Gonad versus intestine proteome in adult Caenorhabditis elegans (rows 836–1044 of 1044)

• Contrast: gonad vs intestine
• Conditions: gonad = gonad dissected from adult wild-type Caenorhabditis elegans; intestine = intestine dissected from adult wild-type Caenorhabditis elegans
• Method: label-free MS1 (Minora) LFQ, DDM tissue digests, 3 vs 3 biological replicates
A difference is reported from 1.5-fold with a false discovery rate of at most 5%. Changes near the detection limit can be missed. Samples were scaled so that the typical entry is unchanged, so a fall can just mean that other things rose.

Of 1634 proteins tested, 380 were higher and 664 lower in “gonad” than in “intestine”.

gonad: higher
cif-1 (COP9/Signalosome and eIF3 complex-shared subunit 1): 3.1x, 3/3 agree, q=0.002; got-2.1 (Aspartate aminotransferase): 3.1x, 3/3 agree, q=0.01; cps-6 (Endonuclease G, mitochondrial): 3.1x, 3/3 agree, q=0.04; drp-1 (Dynamin-1-like protein drp-1): 3x, 3/3 agree, q=0.04; arx-4 (Probable actin-related protein 2/3 complex subunit 2): 3x, 3/3 agree, q=0.05; eif-3.I (Eukaryotic translation initiation factor 3 subunit I): 3x, 3/3 agree, q=0.005; hel-1 (Spliceosome RNA helicase DDX39B homolog): 3x, 3/3 agree, q=0.001; let-92 (Serine/threonine-protein phosphatase 2A catalytic subunit): 3x, 3/3 agree, q=0.02; dnj-19 (DNaJ domain (Prokaryotic heat shock protein)): 3x, 3/3 agree, q=0.02; mrps-30 (Mitochondrial Ribosomal Protein, Small): 3x, 3/3 agree, q=0.02; mrpl-37 (Mitochondrial Ribosomal Protein, Large): 3x, 3/3 agree, q=0.03; mrps-34 (Mitochondrial Ribosomal Protein, Small): 3x, 3/3 agree, q=0.03; eif-3.B (Eukaryotic translation initiation factor 3 subunit B): 2.9x, 3/3 agree, q=0.005; htz-1 (Histone H2A.V): 2.8x, 3/3 agree, q=0.008; mrps-22 (Mitochondrial Ribosomal Protein, Small): 2.8x, 3/3 agree, q=0.008; rml-1 (UTP--glucose-1-phosphate uridylyltransferase): 2.8x, 3/3 agree, q=0.04.
hsp-1 (Heat shock protein hsp-1): 2.8x, 3/3 agree, q=0.001; icd-2 (Nascent polypeptide-associated complex subunit alpha): 2.7x, 3/3 agree, q=0.004; egl-45 (Eukaryotic translation initiation factor 3 subunit A): 2.7x, 3/3 agree, q=0.006; CELE_K07A1.10 (Growth arrest and DNA damage-inducible proteins-interacting protein 1): 2.7x, 3/3 agree, q=0.02; mrpl-15 (39S ribosomal protein L15, mitochondrial): 2.7x, 3/3 agree, q=0.02; pfn-1 (Profilin-1): 2.7x, 3/3 agree, q=0.05; rpn-5 (PCI domain-containing protein): 2.7x, 3/3 agree, q=0.02; erfa-1 (Eukaryotic peptide chain release factor subunit 1): 2.6x, 3/3 agree, q=0.03; CELE_T10F2.2 (Mitochondrial ornithine transporter 1): 2.6x, 3/3 agree, q=0.02; nova-1 (KH domain-containing protein): 2.6x, 3/3 agree, q=0.02; tomm-40 (Mitochondrial import receptor subunit TOM40 homolog): 2.6x, 3/3 agree, q=0.01; eif-3.D (Eukaryotic translation initiation factor 3 subunit D): 2.6x, 3/3 agree, q=0.006; larp-1 (La-related protein 1): 2.6x, 3/3 agree, q=0.003; ifg-1 (MIF4G domain-containing protein): 2.6x, 3/3 agree, q=0.005; rpn-12 (26S proteasome non-ATPase regulatory subunit 8): 2.6x, 3/3 agree, q=0.01; paa-1 (Probable serine/threonine-protein phosphatase PP2A regulatory subunit): 2.6x, 3/3 agree, q=0.02.
srpa-68 (Signal recognition particle subunit SRP68): 2.6x, 3/3 agree, q=0.02; lbp-9 (Fatty acid-binding protein homolog 9): 2.5x, 3/3 agree, q=0.04; eif-3.E (Eukaryotic translation initiation factor 3 subunit E): 2.5x, 3/3 agree, q=0.008; CELE_W08E12.7 (Peptidase_M24 domain-containing protein): 2.5x, 3/3 agree, q=0.003; hsp-110 (Heat shock protein 110): 2.5x, 3/3 agree, q=0.006; eif-3.H (Eukaryotic translation initiation factor 3 subunit H): 2.5x, 3/3 agree, q=0.01; nid-1 (NIDogen (Basement membrane protein)): 2.5x, 3/3 agree, q=0.04; eif-1.a (Eukaryotic translation initiation factor 4C): 2.5x, 3/3 agree, q=0.02; eif-3.G (Eukaryotic translation initiation factor 3 subunit G): 2.4x, 3/3 agree, q=0.02; mrpl-41 (Large ribosomal subunit protein mL41): 2.4x, 3/3 agree, q=0.02; ubh-4 (Ubiquitin carboxyl-terminal hydrolase ubh-4): 2.4x, 3/3 agree, q=0.009; mrps-23 (Small ribosomal subunit protein mS23): 2.4x, 3/3 agree, q=0.03; rpn-3 (26S proteasome non-ATPase regulatory subunit 3): 2.4x, 3/3 agree, q=0.01; 2O16 (2O16): 2.4x, 3/3 agree, q=0.02; hrpa-1 (Heterogeneous nuclear ribonucleoprotein A1): 2.4x, 3/3 agree, q=0.008; mrpl-4 (Mitochondrial Ribosomal Protein, Large): 2.4x, 3/3 agree, q=0.03.
Y92H12BR.3 (Uncharacterized protein Y92H12BR.3): 2.3x, 3/3 agree, q=0.01; cchl-1 (Probable holocytochrome-c-type synthase): 2.3x, 3/3 agree, q=0.05; rars-1 (Probable arginine--tRNA ligase, cytoplasmic): 2.3x, 3/3 agree, q=0.02; pbs-3 (Proteasome subunit beta type-3): 2.3x, 3/3 agree, q=0.02; F27D4.4 (Zinc finger CCCH domain-containing protein 15 homolog): 2.3x, 3/3 agree, q=0.02; eif-3.K (Eukaryotic translation initiation factor 3 subunit K): 2.2x, 3/3 agree, q=0.02; mrps-27 (Ig-like domain-containing protein): 2.2x, 3/3 agree, q=0.02; eif-3.L (Eukaryotic translation initiation factor 3 subunit L): 2.2x, 3/3 agree, q=0.02; swsn-1 (SANT domain-containing protein): 2.1x, 3/3 agree, q=0.04; rpl-23A.2 (Large ribosomal subunit protein uL23B): 2.1x, 3/3 agree, q=0.02; rpn-11 (26S proteasome non-ATPase regulatory subunit 14): 2.1x, 3/3 agree, q=0.01; pab-1 (Polyadenylate-binding protein): 2.1x, 3/3 agree, q=0.01; eif-2beta (Eukaryotic translation initiation factor 2 subunit 2): 2.1x, 3/3 agree, q=0.03; rpn-2 (26S proteasome non-ATPase regulatory subunit 1): 2.1x, 3/3 agree, q=0.03; pbs-5 (Proteasome subunit pbs-5): 2.1x, 3/3 agree, q=0.02; dnc-2 (Probable dynactin subunit 2): 2.1x, 3/3 agree, q=0.04.
atx-2 (Ataxin-2 homolog): 2x, 3/3 agree, q=0.04; pas-4 (Proteasome subunit alpha type-7): 2x, 3/3 agree, q=0.02; mrps-5 (Small ribosomal subunit protein uS5m): 2x, 3/3 agree, q=0.03; pas-2 (Proteasome subunit alpha type-2): 2x, 3/3 agree, q=0.03; pgam-5 (Serine/threonine-protein phosphatase Pgam5, mitochondrial): 2x, 3/3 agree, q=0.04; rpt-3 (Probable 26S proteasome regulatory subunit 6B): 2x, 3/3 agree, q=0.02; mrpl-44 (Large ribosomal subunit protein mL44): 1.9x, 3/3 agree, q=0.04; pbs-2 (Proteasome subunit beta): 1.9x, 3/3 agree, q=0.03; pas-6 (Proteasome subunit alpha type-1): 1.9x, 3/3 agree, q=0.02; rpt-4 (Probable 26S proteasome regulatory subunit 10B): 1.9x, 3/3 agree, q=0.02; pas-7 (Proteasome subunit alpha type-3): 1.9x, 3/3 agree, q=0.02; rpn-1 (26S proteasome non-ATPase regulatory subunit 2): 1.9x, 3/3 agree, q=0.02; dss-1 (Probable 26S proteasome complex subunit dss-1): 1.9x, 3/3 agree, q=0.05; rpn-9 (26S proteasome non-ATPase regulatory subunit 13): 1.9x, 3/3 agree, q=0.02; rpt-2 (Probable 26S proteasome regulatory subunit 4): 1.9x, 3/3 agree, q=0.03; pbs-4 (Proteasome subunit beta type-2): 1.9x, 3/3 agree, q=0.04.
mrpl-9 (39S ribosomal protein L9, mitochondrial): 1.9x, 3/3 agree, q=0.04; eef-1A.1 (Elongation factor 1-alpha): 1.8x, 3/3 agree, q=0.02; pas-5 (Proteasome subunit alpha type-5): 1.8x, 3/3 agree, q=0.02; pbs-7 (Proteasome subunit beta): 1.7x, 3/3 agree, q=0.04; rpn-6.1 (Probable 26S proteasome regulatory subunit rpn-6.1): 1.7x, 3/3 agree, q=0.04; rpt-5 (26S protease regulatory subunit 6A): 1.6x, 3/3 agree, q=0.02.

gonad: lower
CELE_F36A2.7 (Cytochrome c oxidase subunit 4): 3.5x, 3/3 agree, q=0.002; C35D10.1 (ER membrane protein complex subunit 7 homolog): 3.5x, 3/3 agree, q=0.008; CELE_R04F11.2 (ATP synthase subunit e, mitochondrial): 3.5x, 3/3 agree, q=0.002; mdh-2 (Malate dehydrogenase, mitochondrial): 3.5x, 3/3 agree, q=0.004; ftn-2 (Ferritin): 3.4x, 3/3 agree, q=0.01; ard-1 (Alcohol/Ribitol Dehydrogenase family): 3.4x, 3/3 agree, q=0.001; goa-1 (Guanine nucleotide-binding protein G(o) subunit alpha): 3.4x, 3/3 agree, q=0.03; cox-5A (Cytochrome c oxidase subunit 5A, mitochondrial): 3.4x, 3/3 agree, q=0.002.
F01G4.6 (Phosphate carrier protein, mitochondrial): 3.4x, 3/3 agree, q=0.005; sec-11 (Signal peptidase complex catalytic subunit SEC11): 3.4x, 3/3 agree, q=0.02; tsn-1 (Staphylococcal nuclease domain-containing protein): 3.4x, 3/3 agree, q=0.0006; cox-6b (Cytochrome OXidase assembly protein): 3.4x, 3/3 agree, q=0.0009; ret-1 (Reticulon-like protein): 3.3x, 3/3 agree, q=0.002; ostb-1 (Dolichyl-diphosphooligosaccharide--protein glycosyltransferase 48 kDa subunit): 3.3x, 3/3 agree, q=0.007; kdp-1 (KASH (Klarsicht/ANC-1/Syne Homology) Domain Protein): 3.3x, 3/3 agree, q=0.003; tbb-1 (Tubulin beta chain): 3.3x, 3/3 agree, q=0.02.
edc-4 (FHA domain-containing protein): 3.2x, 3/3 agree, q=0.03; cox-4 (Cytochrome c oxidase subunit 4): 3.2x, 3/3 agree, q=0.002; ucr-11 (Ubiquinol-Cytochrome c oxidoReductase complex): 3.2x, 3/3 agree, q=0.01; tsfm-1 (Elongation factor Ts, mitochondrial): 3.2x, 3/3 agree, q=0.02; CELE_R07E5.7 (Uncharacterized protein): 3.1x, 3/3 agree, q=0.03; cox-6A (Cytochrome c oxidase subunit 6A, mitochondrial): 3.1x, 3/3 agree, q=0.001; ctc-2 (Cytochrome c oxidase subunit 2): 3.1x, 3/3 agree, q=0.004; tmed-10 (GOLD domain-containing protein): 3.1x, 3/3 agree, q=0.008.
ril-1 (RNAi-Induced Longevity): 3.1x, 3/3 agree, q=0.007; glrx-22 (Glutaredoxin domain-containing protein): 3.1x, 3/3 agree, q=0.02; CELE_Y69A2AR.18 (ATP synthase subunit gamma): 3.1x, 3/3 agree, q=0.003; ribo-1 (Dolichyl-diphosphooligosaccharide--protein glycosyltransferase subunit 1): 3.1x, 3/3 agree, q=0.007; CELE_F01F1.15 (DUF3456 domain-containing protein): 3.1x, 2/2 agree, q=0.02; dnj-29 (J domain-containing protein): 3x, 3/3 agree, q=0.01; imp-2 (Intramembrane protease 2): 3x, 3/3 agree, q=0.01; CELE_T02H6.11 (Cytochrome b-c1 complex subunit 7): 3x, 3/3 agree, q=0.004.
isp-1 (Cytochrome b-c1 complex subunit Rieske, mitochondrial): 3x, 3/3 agree, q=0.001; CELE_Y54F10AL.1 (GDT1 family protein): 3x, 3/3 agree, q=0.02; arf-3 (ADP-ribosylation factor): 3x, 3/3 agree, q=0.003; rsp-2 (Probable splicing factor, arginine/serine-rich 2): 3x, 3/3 agree, q=0.01; spcs-2 (Signal peptidase complex subunit 2): 2.9x, 3/3 agree, q=0.005; mccc-1 (MethylCrotonoyl-Coenzyme A Carboxylase (Alpha)): 2.9x, 3/3 agree, q=0.005; copd-1 (Probable coatomer subunit delta): 2.9x, 3/3 agree, q=0.007; ucr-1 (Cytochrome b-c1 complex subunit 1, mitochondrial): 2.9x, 3/3 agree, q=0.002.
CELE_Y38E10A.24 (Complex I-B12): 2.9x, 3/3 agree, q=0.04; C14B9.10 (Complex III subunit 9): 2.9x, 3/3 agree, q=0.006; atp-3 (ATP synthase subunit O, mitochondrial): 2.9x, 3/3 agree, q=0.002; CELE_F29B9.11 (Cytochrome c oxidase polypeptide VIIc): 2.8x, 3/3 agree, q=0.005; tmed-4 (GOLD domain-containing protein): 2.8x, 3/3 agree, q=0.009; atp-5 (ATP synthase subunit d, mitochondrial): 2.8x, 3/3 agree, q=0.006; fkb-1 (peptidylprolyl isomerase): 2.8x, 3/3 agree, q=0.02; rab-7 (RAB family): 2.8x, 3/3 agree, q=0.006.
ech-2 (Enoyl-CoA Hydratase): 2.8x, 3/3 agree, q=0.04; F58F12.1 (ATP synthase subunit delta, mitochondrial): 2.8x, 3/3 agree, q=0.002; atp-2 (ATP synthase subunit beta, mitochondrial): 2.8x, 3/3 agree, q=0.003; rab-6.1 (Ras-related protein rab-6.1): 2.7x, 3/3 agree, q=0.05; ndub-2 (Probable NADH dehydrogenase [ubiquinone] 1 beta subcomplex subunit 2, mitochondrial): 2.7x, 3/3 agree, q=0.02; atp-1 (ATP synthase subunit alpha, mitochondrial): 2.7x, 3/3 agree, q=0.003; ndua-5 (Probable NADH dehydrogenase [ubiquinone] 1 alpha subcomplex subunit 5): 2.7x, 3/3 agree, q=0.009; cey-4 (CSD domain-containing protein): 2.6x, 3/3 agree, q=0.02.
atp-4 (ATP synthase-coupling factor 6, mitochondrial): 2.6x, 3/3 agree, q=0.003; CELE_Y54F10AM.5 (NADH dehydrogenase [ubiquinone] 1 alpha subcomplex subunit 8): 2.6x, 3/3 agree, q=0.03; CELE_W01A11.1 (Epoxide hydrolase): 2.6x, 3/3 agree, q=0.05; dld-1 (Dihydrolipoyl dehydrogenase, mitochondrial): 2.6x, 3/3 agree, q=0.002; CELE_F44E5.1 (ATP synthase subunit e, mitochondrial): 2.6x, 3/3 agree, q=0.007; cope-1 (Coatomer subunit epsilon): 2.6x, 3/3 agree, q=0.01; rab-1 (RAB family): 2.6x, 3/3 agree, q=0.004; dad-1 (Dolichyl-diphosphooligosaccharide--protein glycosyltransferase subunit dad-1): 2.6x, 3/3 agree, q=0.02.
hpo-18 (ATP synthase subunit epsilon, mitochondrial): 2.6x, 3/3 agree, q=0.005; hsp-4 (Endoplasmic reticulum chaperone BiP homolog): 2.6x, 3/3 agree, q=0.003; taap-1 (TAil-Anchored Protein): 2.5x, 3/3 agree, q=0.05; cyc-1 (Cytochrome c domain-containing protein): 2.5x, 3/3 agree, q=0.01; acs-13 (Long-chain-fatty-acid--CoA ligase): 2.5x, 3/3 agree, q=0.004; CELE_K12C11.1 (AMP_N domain-containing protein): 2.5x, 3/3 agree, q=0.05; CELE_F45H10.2 (Cytochrome b-c1 complex subunit 8): 2.5x, 3/3 agree, q=0.01; cdc-42 (Cell division control protein 42 homolog): 2.5x, 3/3 agree, q=0.02.
mccc-2 (Probable methylcrotonoyl-CoA carboxylase beta chain, mitochondrial): 2.4x, 3/3 agree, q=0.02; fum-1 (Probable fumarate hydratase, mitochondrial): 2.4x, 3/3 agree, q=0.02; vdac-1 (Probable voltage-dependent anion-selective channel): 2.4x, 3/3 agree, q=0.02; let-754 (Adenylate kinase): 2.4x, 3/3 agree, q=0.03; K12H4.5 (Uncharacterized protein K12H4.5): 2.4x, 3/3 agree, q=0.03; rab-6.2 (Ras-related protein rab-6.2): 2.4x, 3/3 agree, q=0.04; nkb-1 (Sodium/potassium-transporting ATPase subunit beta-1): 2.4x, 3/3 agree, q=0.007; rab-35 (RAB family): 2.4x, 3/3 agree, q=0.02.
copg-1 (Probable coatomer subunit gamma): 2.4x, 3/3 agree, q=0.01; nuo-2 (NADH dehydrogenase [ubiquinone] iron-sulfur protein 3, mitochondrial): 2.3x, 3/3 agree, q=0.03; lpd-5 (NADH dehydrogenase [ubiquinone] iron-sulfur protein 4, mitochondrial): 2.3x, 3/3 agree, q=0.03; nuo-4 (NADH dehydrogenase [ubiquinone] 1 alpha subcomplex subunit 10, mitochondrial): 2.3x, 3/3 agree, q=0.02; nuo-5 (NADH-ubiquinone oxidoreductase 75 kDa subunit, mitochondrial): 2.2x, 3/3 agree, q=0.01; chch-3 (MICOS complex subunit MIC19): 2.2x, 3/3 agree, q=0.04; cisd-3.2 (CDGSH Iron Sulfur Domain protein homolog): 2.2x, 3/3 agree, q=0.03; spp-5 (Saposin B-type domain-containing protein): 2.2x, 3/3 agree, q=0.04.
CELE_Y63D3A.7 (NADH dehydrogenase [ubiquinone] 1 alpha subcomplex subunit 2): 2.2x, 3/3 agree, q=0.04; C34B2.8 (NADH dehydrogenase [ubiquinone] 1 alpha subcomplex subunit 13): 2.2x, 3/3 agree, q=0.03; mel-32 (Serine hydroxymethyltransferase): 2.2x, 3/3 agree, q=0.02; ant-1.1 (ADP/ATP translocase): 2.2x, 3/3 agree, q=0.007; acer-1 (Acetyl-CoA hydrolase): 2.1x, 3/3 agree, q=0.01; CELE_F42G8.10 (NADH dehydrogenase [ubiquinone] 1 beta subcomplex subunit 11, mitochondrial): 2.1x, 3/3 agree, q=0.04; cyc-2.1 (Cytochrome c 2.1): 2.1x, 3/3 agree, q=0.04; F54A3.5 (MICOS complex subunit Mic10): 2.1x, 3/3 agree, q=0.03.
letm-1 (LETM1 (Leucine zipper, EF-hand, TransMembrane mitochondrial protein) homolog): 2.1x, 3/3 agree, q=0.04; nuo-3 (NADH Ubiquinone Oxidoreductase): 2.1x, 3/3 agree, q=0.05; pdhb-1 (Pyruvate dehydrogenase E1 component subunit beta, mitochondrial): 2.1x, 3/3 agree, q=0.01; CELE_Y56A3A.19 (Acyl carrier protein): 2.1x, 3/3 agree, q=0.02; tfg-1 (Protein tfg-1): 2.1x, 3/3 agree, q=0.03; moma-1 (MICOS complex subunit MIC27): 2.1x, 3/3 agree, q=0.02; CELE_W04C9.2 (MICOS complex subunit MIC13): 2.1x, 3/3 agree, q=0.03; rme-1 (Receptor Mediated Endocytosis): 2x, 3/3 agree, q=0.02.
ech-1.2 (Enoyl-CoA Hydratase): 2x, 3/3 agree, q=0.03; CELE_F37C12.3 (Acyl carrier protein): 2x, 3/3 agree, q=0.03; CELE_Y37E3.17 (Dimethylglycine dehydrogenase, mitochondrial): 2x, 3/3 agree, q=0.02; rab-5 (RAB family): 2x, 3/3 agree, q=0.05; sdhb-1 (Succinate dehydrogenase [ubiquinone] iron-sulfur subunit, mitochondrial): 2x, 3/3 agree, q=0.03; dhs-6 (SCP2 domain-containing protein): 2x, 3/3 agree, q=0.03; copb-1 (Coatomer subunit beta): 2x, 3/3 agree, q=0.02; cytb-5.2 (Cytochrome b5 heme-binding domain-containing protein): 2x, 3/3 agree, q=0.02.
CELE_ZK1320.9 (Acetyl-CoA hydrolase): 2x, 3/3 agree, q=0.04; CELE_F25H2.4 (MPN domain-containing protein): 2x, 3/3 agree, q=0.05; nduv-2 (Probable NADH dehydrogenase [ubiquinone] flavoprotein 2, mitochondrial): 2x, 3/3 agree, q=0.03; CELE_F59C6.5 (NADH dehydrogenase [ubiquinone] 1 beta subcomplex subunit 10): 2x, 3/3 agree, q=0.05; ufm-1 (Ubiquitin-fold modifier 1): 1.9x, 3/3 agree, q=0.05; idha-1 (Probable isocitrate dehydrogenase [NAD] subunit alpha, mitochondrial): 1.8x, 3/3 agree, q=0.04; tomm-70 (Mitochondrial import receptor subunit tomm-70): 1.8x, 3/3 agree, q=0.05; C34C12.8 (GrpE protein homolog, mitochondrial): 1.8x, 3/3 agree, q=0.05.
CELE_Y22D7AL.10 (10 kDa heat shock protein, mitochondrial): 1.8x, 3/3 agree, q=0.03; aco-2 (Probable aconitate hydratase, mitochondrial): 1.8x, 3/3 agree, q=0.03; rab-11.1 (Ras-related protein rab-11.1): 1.8x, 3/3 agree, q=0.05.